== MSS2 (Protein MSS2, mitochondrial) in Saccharomyces cerevisiae ==

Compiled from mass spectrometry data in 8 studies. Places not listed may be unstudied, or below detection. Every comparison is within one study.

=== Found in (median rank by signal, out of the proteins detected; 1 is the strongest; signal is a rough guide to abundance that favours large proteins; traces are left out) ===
* cultured cells: no. 2300 of 4400 (5 studies, 1700 to 2900)

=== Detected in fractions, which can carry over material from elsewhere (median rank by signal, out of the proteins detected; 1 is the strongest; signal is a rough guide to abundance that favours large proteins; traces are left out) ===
* cultured cells, mitochondria: no. 1100 of 4100 (1 study)

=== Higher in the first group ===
* whole cells of Saccharomyces cerevisiae strain BY4741 | oleate vs glucose as carbon source | 1.9× (n=4)

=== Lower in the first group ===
* Saccharomyces cerevisiae chemostat cultures at dilution rate 0.2 per hour | nitrogen limitation (C/N 30) vs carbon limitation | 1.4× (n=2)
* Saccharomyces cerevisiae chemostat cultures at dilution rate 0.2 per hour | nitrogen limitation (C/N 50) vs carbon limitation | 1.8× (n=2)
* Saccharomyces cerevisiae chemostat cultures at dilution rate 0.2 per hour | nitrogen limitation (C/N 115) vs carbon limitation | 1.9× (n=2)

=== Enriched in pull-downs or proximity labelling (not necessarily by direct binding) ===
* anti-GFP pull-downs from Saccharomyces cerevisiae cells expressing GFP, induced with galactose for 5 h | GFP-Mrp17 pull-down vs GFP alone | quantified only in GFP-Mrp17 (n=4)
* anti-FLAG pull-downs from lysed mitochondria of Saccharomyces cerevisiae | Phb2-FLAG pull-down vs untagged wild-type control, LDS elution | 3.3× (n=3)